ITR2, Myo-inositol transporter 2 in Saccharomyces cerevisiae

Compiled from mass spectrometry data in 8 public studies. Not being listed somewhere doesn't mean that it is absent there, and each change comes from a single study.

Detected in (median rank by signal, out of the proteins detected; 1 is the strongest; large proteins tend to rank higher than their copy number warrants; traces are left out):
- cultured cells; rank 2300 of 3700 (2 studies, 2200 to 2500)

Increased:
- Saccharomyces cerevisiae cells | 30 min recovery vs YPE growth, wild type | 2.2-fold (n=3)
- Saccharomyces cerevisiae cells | 2 h recovery vs YPE growth, wild type | 2.6-fold (n=3)

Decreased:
- Saccharomyces cerevisiae chemostat cultures at dilution rate 0.2 per hour | nitrogen limitation (C/N 30) vs carbon limitation | 1.4-fold (n=2)
- Saccharomyces cerevisiae chemostat cultures at dilution rate 0.2 per hour | nitrogen limitation (C/N 50) vs carbon limitation | 2-fold (n=2)
- chromatin fraction of alpha-factor G1-arrested Saccharomyces cerevisiae cells | Zeocin vs untreated, in wild-type cells | 2.3-fold (n=3)
- clarified lysate of Saccharomyces cerevisiae BY4742 cells from log-phase culture | desiccated and rehydrated soluble fraction vs total lysate | quantified only in total lysate (n=3)

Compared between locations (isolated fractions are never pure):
- Saccharomyces cerevisiae cells expressing Elo3 bait grown in SCD complete medium | Elo3-isolated ER membranes vs whole cell lysate | 9.2-fold higher (n=3)
- Saccharomyces cerevisiae cells expressing Rtn1 bait grown in SCD complete medium | Rtn1-isolated ER membranes vs whole cell lysate | 10-fold higher (n=3)

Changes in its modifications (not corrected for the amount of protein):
- T603 phosphorylation (P30606): Saccharomyces cerevisiae cells grown in synthetic dextrose complete medium | rim15 deletion vs wild type, both treated with rapamycin for 1 h | 5.6-fold higher (n=3)
- T603 phosphorylation (P30606): Saccharomyces cerevisiae BY4741 cells | starvation vs exponential growth | 5.8-fold lower (n=2)